# psbB (Photosystem II CP47 reaction center protein), Arabidopsis thaliana

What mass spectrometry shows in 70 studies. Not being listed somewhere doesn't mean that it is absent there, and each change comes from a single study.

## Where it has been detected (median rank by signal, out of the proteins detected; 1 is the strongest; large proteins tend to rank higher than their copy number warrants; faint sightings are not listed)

- leaf epidermis (Arabidopsis thaliana with Fusarium graminearum)	rank 15 of 3600 (1 study)
- shoot	rank 20 of 4400 (5 studies, 11 to 320)
- leaf epidermis	rank 21 of 3700 (1 study)
- leaf	rank 21 of 2500 (13 studies, middle half 9 to 33)
- seedling	rank 28 of 3800 (17 studies, middle half 13 to 140)
- rosette	rank 30 of 2700 (4 studies, 16 to 510)
- seedling (Arabidopsis thaliana with Actinacidiphila cocklensis)	rank 36 of 2400 (1 study)
- whole plant	rank 56 of 4600 (5 studies, 19 to 890)
- seedling (Arabidopsis thaliana with Actinacidiphila bryophytorum)	rank 40 of 2400 (1 study)
- mature pollen	rank 160 of 3700 (1 study)
- leaf trichomes	rank 82 of 940 (1 study)
- dry seed	rank 600 of 2800 (1 study)
- seed	rank 1900 of 7800 (1 study)
- phyllosphere (Methylobacterium extorquens with Arabidopsis thaliana)	rank 1100 of 2200 (1 study)
- root	rank 2300 of 5700 (4 studies, 180 to 3600)

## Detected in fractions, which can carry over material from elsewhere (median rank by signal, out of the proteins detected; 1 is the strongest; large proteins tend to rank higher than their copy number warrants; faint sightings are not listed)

- thylakoid, grana	rank 1 of 240 (1 study)
- leaf, chloroplasts	rank 3 of 1400 (1 study)
- chloroplasts	rank 6 of 2000 (2 studies, 6 to 7)
- leaf, thylakoid membranes	rank 7 of 1100 (3 studies, 5 to 10)
- shoot, thylakoids	rank 13 of 2600 (1 study)
- thylakoid, stroma lamellae	rank 7 of 410 (1 study)
- leaf, thylakoid BN-PAGE band 1	rank 9 of 460 (1 study)
- inflorescence, nuclei-enriched extract	rank 30 of 3200 (1 study)
- leaf, cell wall	rank 27 of 2300 (1 study)
- hypocotyl, membranes	rank 32 of 910 (1 study)
- root, plasma membrane	rank 91 of 4800 (1 study)
- leaf, thylakoid BN-PAGE band 2	rank 29 of 440 (1 study)
- leaf, membranes	rank 70 of 2000 (2 studies, 1 to 140)
- leaf, lipid droplets	rank 23 of 140 (1 study)
- leaf, Golgi apparatus	rank 55 of 730 (1 study)
- leaf, thylakoid BN-PAGE band 3	rank 41 of 380 (1 study)
- leaf nuclei, nuclear extract	rank 140 of 1600 (1 study)
- seed, monosomes	rank 1200 of 5900 (1 study)

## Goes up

- dry seeds of Arabidopsis thaliana | YFP-AFP2 overexpression vs dwa1 dwa2 double mutant, both in dwa1 dwa2 background | 11× (n=3)
- whole seedlings of Arabidopsis thaliana Col-0 grown 3 days in the dark | 8 h white light vs 0 h (etiolated) | 1.8× (n=3)
- whole seedlings of Arabidopsis thaliana Col-0 grown 3 days in the dark | 12 h white light vs 0 h (etiolated) | 2.7× (n=3)
- whole seedlings of Arabidopsis thaliana Col-0 grown 3 days in the dark | 24 h white light vs 0 h (etiolated) | 9.3× (n=3)
- whole seedlings of Arabidopsis thaliana Col-0 grown 3 days in the dark | 48 h white light vs 0 h (etiolated) | 18× (n=3); this study has 2 more such comparisons

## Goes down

- dry seeds of Arabidopsis thaliana | dwa1 dwa2 double mutant vs Col-0 wild type | 6.9× (n=3)
- rosette leaves of hydroponically grown Arabidopsis thaliana Col-0 plants | simultaneous copper and iron deficiency vs control | 2.4× (n=4)
- seeds of Arabidopsis thaliana accession Cvi-0 vs seeds of Arabidopsis thaliana accession Col-0 | Cvi-0 vs Col-0, imbibed seeds, polysomal fraction | 3.9× (n=3)
- seedlings of Arabidopsis thaliana Col-0 | gun1-101 clpc1 double mutant (20 days) vs wild type (11 days) | 5.5× (n=3)
- 3-day-old Arabidopsis thaliana seedlings | bpg2-2 mutant vs wild type | 5.2× (n=3)
- 3-day-old Arabidopsis thaliana seedlings | heterozygous uS10c deletion vs wild type | 1.9× (n=3)
- 3-day-old Arabidopsis thaliana seedlings | bpg2 mutant with heterozygous uS10c deletion vs wild type | 15× (n=3)
- seedlings of Arabidopsis thaliana Col-0 | 150 mM NaCl for 2 days vs untreated, in Col-0 | 2.5× (n=3)
- 6-day-old Arabidopsis thaliana Col-0 seedlings | lincomycin vs untreated, in Col-0 | 680× (n=3)
- 6-day-old Arabidopsis thaliana gun1-102 mutant seedlings | lincomycin vs untreated, in gun1-102 mutant | 750× (n=3)
- whole Arabidopsis thaliana plants | var1-1 mutant vs wild type, under cold stress at 12 °C | 150× (n=3)
- shoots of 14-day-old Arabidopsis thaliana seedlings grown on MS Gelzan plates | proUBQ10::sfGFP-MfnG (OMY-producing) vs wild type | 2.1× (n=3)
- Arabidopsis thaliana Col-0 plants | nitrogen starvation vs control with nitrogen | 1.7× (n=4)
- Arabidopsis thaliana plants | carbon starvation vs control with carbon, in atg5 knockout | 2.9× (n=4)
- Arabidopsis thaliana plants | carbon starvation vs control with carbon, in atg7 knockout | 2.9× (n=4)
- Arabidopsis thaliana plants | nitrogen starvation vs control with nitrogen, in atg7 knockout | 1.8× (n=4)
- Arabidopsis thaliana plants | carbon starvation vs control with carbon, in atg8 nine-gene mutant | 3.2× (n=4)

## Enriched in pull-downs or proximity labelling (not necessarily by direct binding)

- affinity purifications from Arabidopsis thaliana seedlings | PAG1 pull-down vs untagged Col-0 control, both without ATP | quantified only in PAG1 no ATP (n=3)
- streptavidin pull-downs of biotinylated proteins from Arabidopsis thaliana seedlings | Turbo-FMT pull-down vs Turbo-YFP pull-down | 2.2× (n=3)
- anti-GFP pull-downs from 3-week-old Arabidopsis thaliana plants | AtMC3-GFP pull-down vs wild-type (no GFP) pull-down, both well-watered | 2.3× (n=4)

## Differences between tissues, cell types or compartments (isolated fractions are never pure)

- Arabidopsis thaliana | purified trichomes vs trichome-depleted leaf | 72× lower (n=4)